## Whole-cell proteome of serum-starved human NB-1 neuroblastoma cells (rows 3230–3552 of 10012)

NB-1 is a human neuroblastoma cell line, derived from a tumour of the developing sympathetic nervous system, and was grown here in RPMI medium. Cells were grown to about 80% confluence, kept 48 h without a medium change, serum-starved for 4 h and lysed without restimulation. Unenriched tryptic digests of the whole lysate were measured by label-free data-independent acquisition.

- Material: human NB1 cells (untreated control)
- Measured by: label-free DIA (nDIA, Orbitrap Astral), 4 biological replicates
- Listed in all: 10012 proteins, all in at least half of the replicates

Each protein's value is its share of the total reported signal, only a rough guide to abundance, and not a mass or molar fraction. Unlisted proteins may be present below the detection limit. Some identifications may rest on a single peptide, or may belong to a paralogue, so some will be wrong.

Symbol,Protein,Amount (ppm)
RIPK1,Receptor-interacting serine/threonine-protein kinase 1,41
CEP131,Centrosomal protein of 131 kDa,41
SPAG7,Sperm-associated antigen 7,41
FAM91A1,Protein FAM91A1,41
SMYD5,Protein-lysine N-trimethyltransferase SMYD5,41
GSTZ1,Maleylacetoacetate isomerase,41
DHPS,Deoxyhypusine synthase,41
NOL6,Nucleolar protein 6,41
RAB39B,Ras-related protein Rab-39B,41
DYNLL2,"Dynein light chain 2, cytoplasmic",41
CAMKV,CaM kinase-like vesicle-associated protein,41
AHNAK2,Protein AHNAK2,41
ECSIT,"Evolutionarily conserved signaling intermediate in Toll pathway, mitochondrial",41
SPTLC1,Serine palmitoyltransferase 1,41
PIGU,GPI-anchor transamidase component PIGU,41
EXOSC1,Exosome complex component CSL4,40
EIF2D,Eukaryotic translation initiation factor 2D,40
POLR3E,DNA-directed RNA polymerase III subunit RPC5,40
PAK1IP1,p21-activated protein kinase-interacting protein 1,40
SCAMP2,Secretory carrier-associated membrane protein 2,40
FKBP15,FK506-binding protein 15,40
GPAA1,GPI-anchor transamidase component GPAA1,40
CDK4,Cyclin-dependent kinase 4,40
SPR,Sepiapterin reductase,40
EPS15,Epidermal growth factor receptor substrate 15,40
EXOC8,Exocyst complex component 8,40
WFIKKN2,"WAP, Kazal, immunoglobulin, Kunitz and NTR domain-containing protein 2",40
IFT27,Intraflagellar transport protein 27 homolog,40
TCP11L1,T-complex protein 11-like protein 1,40
ERI1,3'-5' exoribonuclease 1,40
RNF213,E3 ubiquitin-protein ligase RNF213,40
DHX57,Putative ATP-dependent RNA helicase DHX57,40
PIK3C3,Phosphatidylinositol 3-kinase catalytic subunit type 3,40
SNRNP27,U4/U6.U5 small nuclear ribonucleoprotein 27 kDa protein,40
DOCK9,Dedicator of cytokinesis protein 9,40
SLC30A1,Proton-coupled zinc antiporter SLC30A1,40
BTAF1,TATA-binding protein-associated factor 172,40
NCOA5,Nuclear receptor coactivator 5,40
PTPN12,Tyrosine-protein phosphatase non-receptor type 12,40
USP19,Ubiquitin carboxyl-terminal hydrolase 19,40
PRUNE1,Exopolyphosphatase PRUNE1,40
RING1,E3 ubiquitin-protein ligase RING1,40
RIMS1,Regulating synaptic membrane exocytosis protein 1,40
AFAP1,Actin filament-associated protein 1,40
SNTB2,Beta-2-syntrophin,40
NCEH1,Neutral cholesterol ester hydrolase 1,40
RUSF1,RUS family member 1,40
GOLIM4,Golgi integral membrane protein 4,40
UBE2L6,Ubiquitin/ISG15-conjugating enzyme E2 L6,40
IL1RAP,Interleukin-1 receptor accessory protein,40
MT-CO1,Cytochrome c oxidase subunit 1,40
CUX1,Homeobox protein cut-like 1,40
ACP2,Lysosomal acid phosphatase,40
PDP1,"[Pyruvate dehydrogenase [acetyl-transferring]]-phosphatase 1, mitochondrial",40
ITSN1,Intersectin-1,40
AGPAT3,1-acyl-sn-glycerol-3-phosphate acyltransferase gamma,40
TTC19,"Tetratricopeptide repeat protein 19, mitochondrial",40
ORC2,Origin recognition complex subunit 2,40
MAPK10,Mitogen-activated protein kinase 10,40
RUFY3,Protein RUFY3,40
ADO,2-aminoethanethiol dioxygenase,40
PHOX2B,Paired mesoderm homeobox protein 2B,40
UTP20,Small subunit processome component 20 homolog,40
MRPL10,Large ribosomal subunit protein uL10m,40
VASP,Vasodilator-stimulated phosphoprotein,40
TGOLN2,Trans-Golgi network integral membrane protein 2,40
MFSD10,Major facilitator superfamily domain-containing protein 10,40
ALG11,"GDP-Man:Man(3)GlcNAc(2)-PP-Dol alpha-1,2-mannosyltransferase",40
COMMD3,COMM domain-containing protein 3,40
PREB,Guanine nucleotide-exchange factor SEC12,40
NDUFAF7,"Protein arginine methyltransferase NDUFAF7, mitochondrial",40
LAMB1,Laminin subunit beta-1,40
TRIQK,Triple QxxK/R motif-containing protein,40
CWC22,Pre-mRNA-splicing factor CWC22 homolog,40
SLAIN2,SLAIN motif-containing protein 2,40
LPP,Lipoma-preferred partner,40
ERC2,ERC protein 2,40
SEL1L,Protein sel-1 homolog 1,40
TMA16,Translation machinery-associated protein 16,40
ARL6IP4,ADP-ribosylation factor-like protein 6-interacting protein 4,40
PRIM2,DNA primase large subunit,40
TRIAP1,TP53-regulated inhibitor of apoptosis 1,39
CHRAC1,Chromatin accessibility complex protein 1,39
TMEM214,Transmembrane protein 214,39
IAH1,Isoamyl acetate-hydrolyzing esterase 1 homolog,39
DCUN1D5,DCN1-like protein 5,39
ACADSB,"Short/branched chain specific acyl-CoA dehydrogenase, mitochondrial",39
COA7,Cytochrome c oxidase assembly factor 7,39
RCOR3,REST corepressor 3,39
ABRAXAS2,BRISC complex subunit Abraxas 2,39
STK25,Serine/threonine-protein kinase 25,39
MAPKAPK2,MAP kinase-activated protein kinase 2,39
GMPPA,Mannose-1-phosphate guanylyltransferase regulatory subunit alpha,39
CHD7,Chromodomain-helicase-DNA-binding protein 7,39
RAB23,Ras-related protein Rab-23,39
APLP2,Amyloid beta precursor like protein 2,39
ARID1A,AT-rich interactive domain-containing protein 1A,39
GALNT1,Polypeptide N-acetylgalactosaminyltransferase 1,39
KIAA1191,Putative monooxygenase p33MONOX,39
ORMDL1,ORM1-like protein 1,39
RBM33,RNA-binding protein 33,39
ANKRD28,Serine/threonine-protein phosphatase 6 regulatory ankyrin repeat subunit A,39
CDS2,Phosphatidate cytidylyltransferase 2,39
BORCS5,BLOC-1-related complex subunit 5,39
PPFIA1,Liprin-alpha-1,39
CDC34,Ubiquitin-conjugating enzyme E2 R1,39
POTEKP,Putative beta-actin-like protein 3,39
IPO8,Importin-8,39
STX5,Syntaxin-5,39
AKR1C1,Aldo-keto reductase family 1 member C1,39
ASDURF,ASNSD1 upstream open reading frame protein,39
PNPLA6,Patatin-like phospholipase domain-containing protein 6,39
SCAF1,"Splicing factor, arginine/serine-rich 19",39
PARN,Poly(A)-specific ribonuclease PARN,39
CNTNAP1,Contactin-associated protein 1,39
TMEM87A,Transmembrane protein 87A,39
BPTF,Nucleosome-remodeling factor subunit BPTF,39
L2HGDH,"L-2-hydroxyglutarate dehydrogenase, mitochondrial",39
PC,"Pyruvate carboxylase, mitochondrial",39
SPAG5,Sperm-associated antigen 5,39
HINT3,Adenosine 5'-monophosphoramidase HINT3,39
MRPL33,Large ribosomal subunit protein bL33m,39
SUN1,SUN domain-containing protein 1,39
ROCK2,Rho-associated protein kinase 2,39
TMEM50B,Transmembrane protein 50B,39
MBD3,Methyl-CpG-binding domain protein 3,39
EHD2,EH domain-containing protein 2,39
XXYLT1,Xyloside xylosyltransferase 1,39
SART1,U4/U6.U5 tri-snRNP-associated protein 1,38
SPC25,Kinetochore protein Spc25,38
SBNO1,Protein strawberry notch homolog 1,38
PPP2R5A,Serine/threonine-protein phosphatase 2A 56 kDa regulatory subunit alpha isoform,38
WASL,Actin nucleation-promoting factor WASL,38
MAK16,Protein MAK16 homolog,38
IDH3G,"Isocitrate dehydrogenase [NAD] subunit gamma, mitochondrial",38
TBC1D24,TBC1 domain family member 24,38
GGA1,ADP-ribosylation factor-binding protein GGA1,38
TRIP11,Thyroid receptor-interacting protein 11,38
GAK,Cyclin-G-associated kinase,38
TCP11L2,T-complex protein 11-like protein 2,38
PIK3C2A,Phosphatidylinositol 4-phosphate 3-kinase C2 domain-containing subunit alpha,38
DLGAP4,Disks large-associated protein 4,38
ZDHHC13,Palmitoyltransferase ZDHHC13,38
DDX24,ATP-dependent RNA helicase DDX24,38
PIP4K2C,Phosphatidylinositol 5-phosphate 4-kinase type-2 gamma,38
MYCBP2,E3 ubiquitin-protein ligase MYCBP2,38
IPO11,Importin-11,38
WDR33,pre-mRNA 3' end processing protein WDR33,38
AVL9,Late secretory pathway protein AVL9 homolog,38
LIPA,Lysosomal acid lipase/cholesteryl ester hydrolase,38
ALDH1L1,Cytosolic 10-formyltetrahydrofolate dehydrogenase,38
PNO1,RNA-binding protein PNO1,38
CASTOR1,Cytosolic arginine sensor for mTORC1 subunit 1,38
AFDN,Afadin,38
CCDC51,Mitochondrial potassium channel,38
RBM26,RNA-binding protein 26,38
FTSJ1,tRNA (cytidine(32)/guanosine(34)-2'-O)-methyltransferase,38
TAF9,Transcription initiation factor TFIID subunit 9,38
VPS33A,Vacuolar protein sorting-associated protein 33A,38
NQO2,Ribosyldihydronicotinamide dehydrogenase [quinone],38
TANGO2,Transport and Golgi organization protein 2 homolog,38
C2CD5,C2 domain-containing protein 5,38
NFIA,Nuclear factor 1 A-type,38
CD81,CD81 antigen,38
ADPGK,ADP-dependent glucokinase,38
NFYB,Nuclear transcription factor Y subunit beta,38
DGCR8,Microprocessor complex subunit DGCR8,38
EXOC1,Exocyst complex component 1,38
SMARCA1,SWI/SNF-related matrix-associated actin-dependent regulator of chromatin subfamily A member 1,38
TIMP1,Metalloproteinase inhibitor 1,38
DNMT3A,DNA (cytosine-5)-methyltransferase 3A,38
OGFOD3,2-oxoglutarate and iron-dependent oxygenase domain-containing protein 3,38
CPSF4,Cleavage and polyadenylation specificity factor subunit 4,38
POLR3A,DNA-directed RNA polymerase III subunit RPC1,38
GPRIN1,G protein-regulated inducer of neurite outgrowth 1,38
SPTLC2,Serine palmitoyltransferase 2,38
PUM2,Pumilio homolog 2,38
RPTOR,Regulatory-associated protein of mTOR,38
RGS10,Regulator of G-protein signaling 10,38
WTAP,Pre-mRNA-splicing regulator WTAP,38
SACS,Sacsin,38
COA4,"Cytochrome c oxidase assembly factor 4 homolog, mitochondrial",38
ATG5,Autophagy protein 5,38
PIGS,GPI-anchor transamidase component PIGS,38
CDK12,Cyclin-dependent kinase 12,38
SLC1A4,Neutral amino acid transporter A,38
TOMM6,Mitochondrial import receptor subunit TOM6 homolog,38
GCC1,GRIP and coiled-coil domain-containing protein 1,38
RPS6KB1,Ribosomal protein S6 kinase beta-1,38
NUDCD3,NudC domain-containing protein 3,38
POGLUT3,Protein O-glucosyltransferase 3,38
FEZ2,Fasciculation and elongation protein zeta-2,38
GOLM1,Golgi membrane protein 1,37
NDUFV3,"NADH dehydrogenase [ubiquinone] flavoprotein 3, mitochondrial",37
NBN,Nibrin,37
SMARCD2,SWI/SNF-related matrix-associated actin-dependent regulator of chromatin subfamily D member 2,37
ARPIN,Arpin,37
ANO6,Anoctamin-6,37
SNAP23,Synaptosomal-associated protein 23,37
EED,Polycomb protein EED,37
MTHFS,5-formyltetrahydrofolate cyclo-ligase,37
ILK,Scaffold protein ILK,37
HIP1R,Huntingtin-interacting protein 1-related protein,37
ATXN2,Ataxin-2,37
TAMM41,"Phosphatidate cytidylyltransferase, mitochondrial",37
NAA40,N-alpha-acetyltransferase 40,37
ATM,Serine-protein kinase ATM,37
PDLIM2,PDZ and LIM domain protein 2,37
ARVCF,Splicing regulator ARVCF,37
RRAS,Ras-related protein R-Ras,37
CSPG4,Chondroitin sulfate proteoglycan 4,37
NECTIN2,Nectin-2,37
MPHOSPH10,U3 small nucleolar ribonucleoprotein protein MPP10,37
LSG1,Large subunit GTPase 1 homolog,37
CADPS2,Calcium-dependent secretion activator 2,37
PDCD2,Programmed cell death protein 2,37
CHMP1A,Charged multivesicular body protein 1a,37
AAK1,AP2-associated protein kinase 1,37
GALK2,N-acetylgalactosamine kinase,37
RABEP1,Rab GTPase-binding effector protein 1,37
RETREG3,Reticulophagy regulator 3,37
PUM3,Pumilio homolog 3,37
RBMXL1,"RNA binding motif protein, X-linked-like-1",37
ORC3,Origin recognition complex subunit 3,37
CREB1,Cyclic AMP-responsive element-binding protein 1,37
PANK4,4'-phosphopantetheine phosphatase,37
FAM107B,Protein FAM107B,37
PLXNA1,Plexin-A1,37
UBR5,E3 ubiquitin-protein ligase UBR5,37
PPIG,Peptidyl-prolyl cis-trans isomerase G,37
MZT2B,Mitotic-spindle organizing protein 2B,37
DOHH,Deoxyhypusine hydroxylase,37
MRPS14,Small ribosomal subunit protein uS14m,37
BICD2,Protein bicaudal D homolog 2,37
LYRM7,Complex III assembly factor LYRM7,37
PICALM,Phosphatidylinositol-binding clathrin assembly protein,37
KPNA4,Importin subunit alpha-3,37
SAP30BP,SAP30-binding protein,37
RBM27,RNA-binding protein 27,37
ITPK1,Inositol-tetrakisphosphate 1-kinase,37
TM9SF1,Transmembrane 9 superfamily member 1,37
TOMM5,Mitochondrial import receptor subunit TOM5 homolog,37
LMF2,Lipase maturation factor 2,37
RASA1,Ras GTPase-activating protein 1,37
STAMBP,STAM-binding protein,37
UBR1,E3 ubiquitin-protein ligase UBR1,36
PCDHB2,Protocadherin beta-2,36
RBPJ,Recombining binding protein suppressor of hairless,36
COG7,Conserved oligomeric Golgi complex subunit 7,36
TMEM230,Transmembrane protein 230,36
DHX16,Pre-mRNA-splicing factor ATP-dependent RNA helicase DHX16,36
KDELR1,ER lumen protein-retaining receptor 1,36
MRPL55,Large ribosomal subunit protein mL55,36
SOS1,Son of sevenless homolog 1,36
COMMD7,COMM domain-containing protein 7,36
THBS3,Thrombospondin-3,36
ARHGEF40,Rho guanine nucleotide exchange factor 40,36
EXOC5,Exocyst complex component 5,36
LGALSL,Galectin-related protein,36
MRPS6,Small ribosomal subunit protein bS6m,36
ACAP2,"Arf-GAP with coiled-coil, ANK repeat and PH domain-containing protein 2",36
HYPK,Huntingtin-interacting protein K,36
PLCB1,"1-phosphatidylinositol 4,5-bisphosphate phosphodiesterase beta-1",36
COG2,Conserved oligomeric Golgi complex subunit 2,36
PNKP,Bifunctional polynucleotide phosphatase/kinase,36
CISD1,CDGSH iron-sulfur domain-containing protein 1,36
MLYCD,"Malonyl-CoA decarboxylase, mitochondrial",36
TMEM179B,Transmembrane protein 179B,36
PTPN9,Tyrosine-protein phosphatase non-receptor type 9,36
THOC1,THO complex subunit 1,36
SRP19,Signal recognition particle 19 kDa protein,36
MCCC1,"Methylcrotonoyl-CoA carboxylase subunit alpha, mitochondrial",36
ARID2,AT-rich interactive domain-containing protein 2,36
FNBP1L,Formin-binding protein 1-like,36
GOSR2,Golgi SNAP receptor complex member 2,36
PPHLN1,Periphilin-1,36
CCS,Copper chaperone for superoxide dismutase,36
MOB4,MOB-like protein phocein,36
PYCR3,Pyrroline-5-carboxylate reductase 3,36
MGAT2,"Alpha-1,6-mannosyl-glycoprotein 2-beta-N-acetylglucosaminyltransferase",36
TUBA4A,Tubulin alpha-4A chain,36
SRC,Proto-oncogene tyrosine-protein kinase Src,36
TTC9B,Tetratricopeptide repeat protein 9B,36
GTF2A1L,TFIIA-alpha and beta-like factor,36
NUDT19,Acyl-coenzyme A diphosphatase NUDT19,36
COMMD2,COMM domain-containing protein 2,36
GINS2,DNA replication complex GINS protein PSF2,36
EBF3,Transcription factor COE3,36
MED23,Mediator of RNA polymerase II transcription subunit 23,36
ARMCX1,Armadillo repeat-containing X-linked protein 1,36
PALMD,Palmdelphin,36
BCR,Breakpoint cluster region protein,36
CD151,CD151 antigen,36
RBM22,Pre-mRNA-splicing factor RBM22,36
SFSWAP,"Splicing factor, suppressor of white-apricot homolog",36
STAM2,Signal transducing adapter molecule 2,35
DPF2,Zinc finger protein ubi-d4,35
NFKBIE,NF-kappa-B inhibitor epsilon,35
YPEL5,Protein yippee-like 5,35
MRPS33,Small ribosomal subunit protein mS33,35
SLX9,Ribosome biogenesis protein SLX9 homolog,35
MT-ND5,NADH-ubiquinone oxidoreductase chain 5,35
PRPF38A,Pre-mRNA-splicing factor 38A,35
KDELR2,ER lumen protein-retaining receptor 2,35
PI4K2A,Phosphatidylinositol 4-kinase type 2-alpha,35
CDC16,Cell division cycle protein 16 homolog,35
SIGMAR1,Sigma non-opioid intracellular receptor 1,35
TXLNG,Gamma-taxilin,35
APP,Amyloid-beta precursor protein,35
DDX54,ATP-dependent RNA helicase DDX54,35
MT-ND1,NADH-ubiquinone oxidoreductase chain 1,35
NDC1,Nucleoporin NDC1,35
DIP2A,Disco-interacting protein 2 homolog A,35
NDUFA3,NADH dehydrogenase [ubiquinone] 1 alpha subcomplex subunit 3,35
PGM2L1,"Glucose 1,6-bisphosphate synthase",35
CTR9,RNA polymerase-associated protein CTR9 homolog,35
LYAR,Cell growth-regulating nucleolar protein,35
CCDC12,Coiled-coil domain-containing protein 12,35
NFYC,Nuclear transcription factor Y subunit gamma,35
CLCC1,Chloride channel CLIC-like protein 1,35
SCG2,Secretogranin-2,35
PIP4K2B,Phosphatidylinositol 5-phosphate 4-kinase type-2 beta,35
STAG1,Cohesin subunit SA-1,35